Felis catus ACAD9 (Acyl-CoA dehydrogenase family member 9)

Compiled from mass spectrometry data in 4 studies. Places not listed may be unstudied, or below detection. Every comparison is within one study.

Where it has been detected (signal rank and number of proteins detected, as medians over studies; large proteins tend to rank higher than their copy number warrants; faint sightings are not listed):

- renal medulla | #140 of 2400 (1 study)
- renal cortex | #160 of 2600 (1 study)
- heart | #300 of 530 (1 study)
- oocytes | #1000 of 3200 (1 study)
- skeletal muscle | #840 of 2100 (1 study)